SCYL2 (SCY1-like protein 2), Bos taurus

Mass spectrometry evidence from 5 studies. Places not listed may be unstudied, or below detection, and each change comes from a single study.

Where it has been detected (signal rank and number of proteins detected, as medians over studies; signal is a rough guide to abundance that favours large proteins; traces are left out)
- submandibular gland | #1300 of 3100 (1 study)
- granulosa cells | #1500 of 4100 (1 study)
- kidney | #1800 of 5200 (1 study)
- MDBK cells (Bos taurus with Caprine alphaherpesvirus 1) | #1600 of 3100 (1 study)
- MDBK cells | #1600 of 3100 (1 study)
- arcuate nucleus | #2600 of 4300 (1 study)